Plasmodium falciparum PF3D7_1358100, Sas10 domain-containing protein, putative

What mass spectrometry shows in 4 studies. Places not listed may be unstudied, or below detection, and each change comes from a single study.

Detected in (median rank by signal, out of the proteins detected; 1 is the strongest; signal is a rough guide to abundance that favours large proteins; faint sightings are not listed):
• gametocytes	#870 of 4300 (1 study)
• cultured cells	#1200 of 3800 (2 studies, 930 to 1500)
• cultured cells (Plasmodium falciparum with Homo sapiens)	#1300 of 2500 (1 study)
• asexual blood stage (Plasmodium falciparum with Homo sapiens)	#2100 of 5900 (1 study)

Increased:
• GID2 knockout vs wild type, in Plasmodium falciparum parasites in cultured human red blood cells, whole cell lysate: 2.2× (n=5)